== Gallus gallus DES – Desmin ==

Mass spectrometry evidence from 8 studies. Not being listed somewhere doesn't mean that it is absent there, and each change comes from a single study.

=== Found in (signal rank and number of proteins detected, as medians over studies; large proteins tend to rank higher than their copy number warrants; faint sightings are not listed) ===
- bursa of Fabricius (Gallus gallus with Reticuloendotheliosis virus) — rank 58 of 5600 (1 study)
- skeletal muscle — rank 32 of 1000 (1 study)
- breast muscle — rank 47 of 840 (2 studies, 33 to 61)
- brain — rank 420 of 6300 (1 study)
- midbrain — rank 440 of 5800 (1 study)
- liver — rank 1300 of 5300 (1 study)

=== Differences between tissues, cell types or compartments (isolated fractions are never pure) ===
- migrasomes (collagen) vs cell body — Gallus gallus embryo cells — 3.2x lower (n=3)
- migrasomes (trypsin) vs cell body — Gallus gallus embryo cells — 3x lower (n=2)